CARBOXYL-TERMINAL PROTEASE (prc) in Helicobacter pylori

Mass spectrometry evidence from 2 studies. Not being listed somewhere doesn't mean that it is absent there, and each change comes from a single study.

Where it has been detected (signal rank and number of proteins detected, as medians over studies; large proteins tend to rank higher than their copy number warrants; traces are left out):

- cultured cells	no. 190 of 1900 (2 studies, 160 to 220)

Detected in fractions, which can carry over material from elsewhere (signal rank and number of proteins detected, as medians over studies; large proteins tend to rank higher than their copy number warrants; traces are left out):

- cultured cells, shaving supernatant	no. 180 of 800 (1 study)

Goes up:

- trypsin shaving vs no trypsin, 10 min, unfixed cells — shaving supernatant of live Helicobacter pylori strain J99 cells — 2-fold (n=4)
- trypsin shaving vs no trypsin, 20 min, unfixed cells — shaving supernatant of live Helicobacter pylori strain J99 cells — 2.1-fold (n=4)
- trypsin shaving vs no trypsin, 30 min, unfixed cells — shaving supernatant of live Helicobacter pylori strain J99 cells — 2.3-fold (n=4)
- trypsin shaving vs no trypsin, 20 min, PFA-fixed cells — shaving supernatant of live Helicobacter pylori strain J99 cells — 4-fold (n=4)
- trypsin shaving vs no trypsin, 30 min, PFA-fixed cells — shaving supernatant of live Helicobacter pylori strain J99 cells — 6.9-fold (n=4)